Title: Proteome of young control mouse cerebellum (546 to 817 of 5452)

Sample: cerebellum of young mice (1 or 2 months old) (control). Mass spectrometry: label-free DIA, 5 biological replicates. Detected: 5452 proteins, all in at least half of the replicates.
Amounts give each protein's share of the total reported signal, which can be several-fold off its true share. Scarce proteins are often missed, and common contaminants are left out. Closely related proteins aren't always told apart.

Symbol	Description	Abundance (%)
Clasp2	CLIP-associating protein 2	0.028
Gprin1	G protein-regulated inducer of neurite outgrowth 1	0.028
Shank1	SH3 and multiple ankyrin repeat domains protein 1	0.028
Psmd11	26S proteasome non-ATPase regulatory subunit 11	0.027
Ptbp2	Polypyrimidine tract-binding protein 2	0.027
Hnrnpab	Heterogeneous nuclear ribonucleoprotein A/B	0.027
Lta4h	Leukotriene A-4 hydrolase	0.027
Atp6v1f	V-type proton ATPase subunit F	0.027
Hadhb	Trifunctional enzyme subunit beta, mitochondrial	0.027
Vapa	Vesicle-associated membrane protein-associated protein A	0.027
Palm	Paralemmin-1	0.027
Tmod2	Tropomodulin-2	0.027
Vat1l	Synaptic vesicle membrane protein VAT-1 homolog-like	0.027
Npepps	Puromycin-sensitive aminopeptidase	0.027
Syt12	Synaptotagmin-12	0.027
Rtn1	Reticulon-1	0.027
Snx12	Sorting nexin-12	0.027
Ndufs7	NADH dehydrogenase [ubiquinone] iron-sulfur protein 7, mitochondrial	0.027
Abi1	Abl interactor 1	0.027
Ctnna2	Catenin alpha-2	0.027
Mtdh	Protein LYRIC	0.027
Gna13	Guanine nucleotide-binding protein subunit alpha-13	0.027
Fubp1	Far upstream element-binding protein 1	0.027
Hnrnpc	Heterogeneous nuclear ribonucleoproteins C1/C2	0.027
Rps6	Small ribosomal subunit protein eS6	0.026
Omg	Oligodendrocyte-myelin glycoprotein	0.026
Hmgb1	High mobility group protein B1	0.026
Rpl10	Large ribosomal subunit protein uL16	0.026
Rpl26	Large ribosomal subunit protein uL24	0.026
Ak1	Adenylate kinase isoenzyme 1	0.026
Coro1a	Coronin-1A	0.026
Tceal5	Transcription elongation factor A protein-like 5	0.026
Rida	2-iminobutanoate/2-iminopropanoate deaminase	0.026
Aldh5a1	Succinate-semialdehyde dehydrogenase, mitochondrial	0.026
Rpl38	Large ribosomal subunit protein eL38	0.026
Ddx3x	ATP-dependent RNA helicase DDX3X	0.026
Idh2	Isocitrate dehydrogenase [NADP], mitochondrial	0.026
Taldo1	Transaldolase	0.026
Mtch2	Mitochondrial carrier homolog 2	0.026
Slc25a11	Mitochondrial 2-oxoglutarate/malate carrier protein	0.026
Get3	ATPase GET3	0.026
Kif5c	Kinesin heavy chain isoform 5C	0.026
Rab6b	Ras-related protein Rab-6B	0.026
Ndufa2	NADH dehydrogenase [ubiquinone] 1 alpha subcomplex subunit 2	0.026
Rpl8	Large ribosomal subunit protein uL2	0.026
Ppp2cb	Serine/threonine-protein phosphatase 2A catalytic subunit beta isoform	0.026
Pgrmc1	Membrane-associated progesterone receptor component 1	0.026
Sv2b	Synaptic vesicle glycoprotein 2B	0.026
Snrpd1	Small nuclear ribonucleoprotein Sm D1	0.026
Snx3	Sorting nexin-3	0.025
Prxl2a	Peroxiredoxin-like 2A	0.025
Mtpn	Myotrophin	0.025
Ahcy	Adenosylhomocysteinase	0.025
Gpr158	Metabotropic glycine receptor	0.025
Hnrnpa1	Heterogeneous nuclear ribonucleoprotein A1	0.025
Gng13	Guanine nucleotide-binding protein G(I)/G(S)/G(O) subunit gamma-13	0.025
Dynlrb1	Dynein light chain roadblock-type 1	0.025
Scp2	Sterol carrier protein 2	0.025
Rpl13	Large ribosomal subunit protein eL13	0.025
Mtatp8	ATP synthase F(0) complex subunit 8	0.025
Septin6	Septin-6	0.025
Mtch1	Mitochondrial carrier homolog 1	0.025
Vta1	Vacuolar protein sorting-associated protein VTA1 homolog	0.025
Idh1	Isocitrate dehydrogenase [NADP] cytoplasmic	0.025
Rpn1	Dolichyl-diphosphooligosaccharide--protein glycosyltransferase subunit 1	0.025
Nherf1	Na(+)/H(+) exchange regulatory cofactor NHE-RF1	0.025
Slc1a6	Excitatory amino acid transporter 4	0.025
Vps29	Vacuolar protein sorting-associated protein 29	0.025
Rnh1	Ribonuclease inhibitor	0.025
Gpd2	Glycerol-3-phosphate dehydrogenase, mitochondrial	0.025
Pdk2	[Pyruvate dehydrogenase (acetyl-transferring)] kinase isozyme 2, mitochondrial	0.025
Acadm	Medium-chain specific acyl-CoA dehydrogenase, mitochondrial	0.025
Plec	Plectin	0.025
Aars1	Alanine--tRNA ligase, cytoplasmic	0.025
Ak3	GTP:AMP phosphotransferase AK3, mitochondrial	0.024
Plcb1	1-phosphatidylinositol 4,5-bisphosphate phosphodiesterase beta-1	0.024
Acaa1a	3-ketoacyl-CoA thiolase A, peroxisomal	0.024
Napa	Alpha-soluble NSF attachment protein	0.024
Snrpd2	Small nuclear ribonucleoprotein Sm D2	0.024
Bpnt1	3'(2'),5'-bisphosphate nucleotidase 1	0.024
Cap2	Adenylyl cyclase-associated protein 2	0.024
Srsf7	Serine/arginine-rich splicing factor 7	0.024
Ube2i	SUMO-conjugating enzyme UBC9	0.024
Rab35	Ras-related protein Rab-35	0.024
Dao	D-amino-acid oxidase	0.024
Gpr37l1	G-protein coupled receptor 37-like 1	0.024
Pura	Transcriptional activator protein Pur-alpha	0.024
Spr	Sepiapterin reductase	0.024
Tmed10	Transmembrane emp24 domain-containing protein 10	0.024
Acta2	Actin, aortic smooth muscle	0.024
Usp5	Ubiquitin carboxyl-terminal hydrolase 5	0.024
Ap2a1	AP-2 complex subunit alpha-1	0.024
Rps27	Small ribosomal subunit protein eS27	0.024
Praf2	PRA1 family protein 2	0.024
Rplp2	Large ribosomal subunit protein P2	0.024
Raly	RNA-binding protein Raly	0.024
Ndufs6	NADH dehydrogenase [ubiquinone] iron-sulfur protein 6, mitochondrial	0.024
Dmxl2	DmX-like protein 2	0.024
Ndufa10	NADH dehydrogenase [ubiquinone] 1 alpha subcomplex subunit 10, mitochondrial	0.024
Snd1	Staphylococcal nuclease domain-containing protein 1	0.024
Bphl	Serine hydrolase BPHL	0.024
Rpl14	Large ribosomal subunit protein eL14	0.024
Klc2	Kinesin light chain 2	0.023
Sfxn1	Sideroflexin-1	0.023
Pak1	Serine/threonine-protein kinase PAK 1	0.023
Echdc1	Ethylmalonyl-CoA decarboxylase	0.023
Psmb4	Proteasome subunit beta type-4	0.023
Ndufa9	NADH dehydrogenase [ubiquinone] 1 alpha subcomplex subunit 9, mitochondrial	0.023
Abhd16a	Phosphatidylserine lipase ABHD16A	0.023
Nrcam	Neuronal cell adhesion molecule	0.023
Elavl3	ELAV-like protein 3	0.023
Psma7	Proteasome subunit alpha type-7	0.023
Actr2	Actin-related protein 2	0.023
Srcin1	SRC kinase signaling inhibitor 1	0.023
Adh5	Alcohol dehydrogenase class-3	0.023
Cct6a	T-complex protein 1 subunit zeta	0.023
Rab5a	Ras-related protein Rab-5A	0.023
Slc8a2	Sodium/calcium exchanger 2	0.023
Eci1	Enoyl-CoA delta isomerase 1, mitochondrial	0.023
Rpl12	Large ribosomal subunit protein uL11	0.022
Shisa6	Protein shisa-6	0.022
Txndc12	Thioredoxin domain-containing protein 12	0.022
Nucks1	Nuclear ubiquitous casein and cyclin-dependent kinase substrate 1	0.022
Sarnp	SAP domain-containing ribonucleoprotein	0.022
Bin1	Myc box-dependent-interacting protein 1	0.022
Fmr1	Fragile X messenger ribonucleoprotein 1	0.022
Kctd12	BTB/POZ domain-containing protein KCTD12	0.022
Farsb	Phenylalanine--tRNA ligase beta subunit	0.022
Slc6a11	Sodium- and chloride-dependent GABA transporter 3	0.022
St13	Hsc70-interacting protein	0.022
Gsto1	Glutathione S-transferase omega-1	0.022
Uso1	General vesicular transport factor p115	0.022
Rps6ka1	Ribosomal protein S6 kinase alpha-1	0.022
Vamp1	Vesicle-associated membrane protein 1	0.022
Plpbp	Pyridoxal phosphate homeostasis protein	0.022
Rpl11	Large ribosomal subunit protein uL5	0.022
Ddx1	ATP-dependent RNA helicase DDX1	0.022
Ndufb3	NADH dehydrogenase [ubiquinone] 1 beta subcomplex subunit 3	0.022
Ctnnb1	Catenin beta-1	0.022
Sgta	Small glutamine-rich tetratricopeptide repeat-containing protein alpha	0.022
Naxd	ATP-dependent (S)-NAD(P)H-hydrate dehydratase	0.022
Pgd	6-phosphogluconate dehydrogenase, decarboxylating	0.022
Rab2a	Ras-related protein Rab-2A	0.022
Ubqln1	Ubiquilin-1	0.022
Add2	Beta-adducin	0.022
Atp5f1e	ATP synthase F(1) complex subunit epsilon, mitochondrial	0.022
Aldh7a1	Alpha-aminoadipic semialdehyde dehydrogenase	0.022
Atp2a3	Sarcoplasmic/endoplasmic reticulum calcium ATPase 3	0.022
Tomm40l	Mitochondrial import receptor subunit TOM40B	0.022
Chmp4b	Charged multivesicular body protein 4b	0.022
Dbnl	Drebrin-like protein	0.022
Baiap2	BAR/IMD domain-containing adapter protein 2	0.022
Copa	Coatomer subunit alpha	0.022
Eif6	Eukaryotic translation initiation factor 6	0.021
Pclo	Protein piccolo	0.021
Cdc37	Hsp90 co-chaperone Cdc37	0.021
Lsm4	U6 snRNA-associated Sm-like protein LSm4	0.021
Ilf2	Interleukin enhancer-binding factor 2	0.021
Cnrip1	CB1 cannabinoid receptor-interacting protein 1	0.021
G3bp2	Ras GTPase-activating protein-binding protein 2	0.021
Kcnc1	Voltage-gated potassium channel KCNC1	0.021
Ywhab	14-3-3 protein beta/alpha	0.021
Mapk10	Mitogen-activated protein kinase 10	0.021
Mecp2	Methyl-CpG-binding protein 2	0.021
Rps19	Small ribosomal subunit protein eS19	0.021
Ddx17	Probable ATP-dependent RNA helicase DDX17	0.021
Tln1	Talin-1	0.021
Tial1	Nucleolysin TIAR	0.021
Ndufv2	NADH dehydrogenase [ubiquinone] flavoprotein 2, mitochondrial	0.021
Pfdn1	Prefoldin subunit 1	0.021
Ppp1cb	Serine/threonine-protein phosphatase PP1-beta catalytic subunit	0.021
Rbmxl1	RNA binding motif protein, X-linked-like-1	0.021
Hsd17b12	Very-long-chain 3-oxoacyl-CoA reductase	0.021
Esd	S-formylglutathione hydrolase	0.021
Psmd5	26S proteasome non-ATPase regulatory subunit 5	0.021
Tmx3	Protein disulfide-isomerase TMX3	0.021
Adcy1	Adenylate cyclase type 1	0.021
Mthfd1	C-1-tetrahydrofolate synthase, cytoplasmic	0.021
Rps10	Small ribosomal subunit protein eS10	0.021
Apex1	DNA repair nuclease/redox regulator APEX1	0.021
Camk2d	Calcium/calmodulin-dependent protein kinase type II subunit delta	0.021
Lrrc59	Leucine-rich repeat-containing protein 59	0.02
Cops8	COP9 signalosome complex subunit 8	0.02
Dbn1	Drebrin	0.02
Gmfb	Glia maturation factor beta	0.02
U2af1	Splicing factor U2AF 35 kDa subunit	0.02
Atp6v1d	V-type proton ATPase subunit D	0.02
Apoa1	Apolipoprotein A-I	0.02
Prkcsh	Glucosidase 2 subunit beta	0.02
Eml6	Echinoderm microtubule-associated protein-like 6	0.02
Rhog	Rho-related GTP-binding protein RhoG	0.02
Cct7	T-complex protein 1 subunit eta	0.02
Kcnd2	A-type voltage-gated potassium channel KCND2	0.02
Lsm7	U6 snRNA-associated Sm-like protein LSm7	0.02
Synpr	Synaptoporin	0.02
Tmem11	Transmembrane protein 11, mitochondrial	0.02
Gpm6a	Neuronal membrane glycoprotein M6-a	0.02
Marcks	Myristoylated alanine-rich C-kinase substrate	0.02
Rbm3	RNA-binding protein 3	0.02
Iqsec2	IQ motif and SEC7 domain-containing protein 2	0.02
Clta	Clathrin light chain A	0.02
Sumo1	Small ubiquitin-related modifier 1	0.02
Epm2aip1	EPM2A-interacting protein 1	0.02
Cep76	Centrosomal protein of 76 kDa	0.02
Gdpd1	Lysophospholipase D GDPD1	0.02
Mlc1	Membrane protein MLC1	0.02
Iars2	Isoleucine--tRNA ligase, mitochondrial	0.02
Ppa2	Inorganic pyrophosphatase 2, mitochondrial	0.02
Rpl36	Large ribosomal subunit protein eL36	0.02
Bcat1	Branched-chain-amino-acid aminotransferase, cytosolic	0.02
Blvrb	Flavin reductase (NADPH)	0.02
Clic4	Chloride intracellular channel protein 4	0.02
Psmc4	26S proteasome regulatory subunit 6B	0.02
Ermn	Ermin	0.019
Gsn	Gelsolin	0.019
Glrx	Glutaredoxin-1	0.019
Trim3	Tripartite motif-containing protein 3	0.019
Hyou1	Hypoxia up-regulated protein 1	0.019
Actr3	Actin-related protein 3	0.019
Fus	RNA-binding protein FUS	0.019
Psip1	PC4 and SFRS1-interacting protein	0.019
Gabrb2	Gamma-aminobutyric acid receptor subunit beta-2	0.019
Rps17	Small ribosomal subunit protein eS17	0.019
Pafah1b1	Platelet-activating factor acetylhydrolase IB subunit beta	0.019
Ppp1cc	Serine/threonine-protein phosphatase PP1-gamma catalytic subunit	0.019
Hcfc1	Host cell factor 1	0.019
Aldh9a1	4-trimethylaminobutyraldehyde dehydrogenase	0.019
Slc2a1	Solute carrier family 2, facilitated glucose transporter member 1	0.019
Hexim2	Protein HEXIM2	0.019
Hdhd2	Haloacid dehalogenase-like hydrolase domain-containing protein 2	0.019
Gnaq	Guanine nucleotide-binding protein G(q) subunit alpha	0.019
Rps23	Small ribosomal subunit protein uS12	0.019
Hdgf	Hepatoma-derived growth factor	0.019
Rab1b	Ras-related protein Rab-1B	0.019
Hapln1	Hyaluronan and proteoglycan link protein 1	0.019
Hsph1	Heat shock protein 105 kDa	0.019
Cntn2	Contactin-2	0.019
Ank1	Ankyrin-1	0.019
Cntnap1	Contactin-associated protein 1	0.019
Gdap1l1	Ganglioside-induced differentiation-associated protein 1-like 1	0.019
Nampt	Nicotinamide phosphoribosyltransferase	0.019
Iqsec1	IQ motif and SEC7 domain-containing protein 1	0.019
Nckap1	Nck-associated protein 1	0.019
Akr1b1	Aldo-keto reductase family 1 member B1	0.019
Hp1bp3	Heterochromatin protein 1-binding protein 3	0.019
Gphn	Gephyrin	0.019
Arpc2	Actin-related protein 2/3 complex subunit 2	0.019
Ndufa8	NADH dehydrogenase [ubiquinone] 1 alpha subcomplex subunit 8	0.019
Ppid	Peptidyl-prolyl cis-trans isomerase D	0.018
Wdr7	WD repeat-containing protein 7	0.018
Rab18	Ras-related protein Rab-18	0.018
Ptpn11	Tyrosine-protein phosphatase non-receptor type 11	0.018
Sec22b	Vesicle-trafficking protein SEC22b	0.018
Ppp3cb	Serine/threonine-protein phosphatase 2B catalytic subunit beta isoform	0.018
Etfdh	Electron transfer flavoprotein-ubiquinone oxidoreductase, mitochondrial	0.018
Aifm1	Apoptosis-inducing factor 1, mitochondrial	0.018
Cbln1	Cerebellin-1	0.018
Eef1g	Elongation factor 1-gamma	0.018
Ranbp1	Ran-specific GTPase-activating protein	0.018
Rhob	Rho-related GTP-binding protein RhoB	0.018
Psap	Prosaposin	0.018
Lsamp	Limbic system-associated membrane protein	0.018
Acot13	Acyl-coenzyme A thioesterase 13	0.018
Opa1	Dynamin-like GTPase OPA1, mitochondrial	0.018
Sub1	Activated RNA polymerase II transcriptional coactivator p15	0.018
Igsf21	Immunoglobulin superfamily member 21	0.018
Mpp3	MAGUK p55 subfamily member 3	0.018
Psmd13	26S proteasome non-ATPase regulatory subunit 13	0.018
Cox7c	Cytochrome c oxidase subunit 7C, mitochondrial	0.018
Lmnb2	Lamin-B2	0.018
Arf5	ADP-ribosylation factor 5	0.018
Psma3	Proteasome subunit alpha type-3	0.018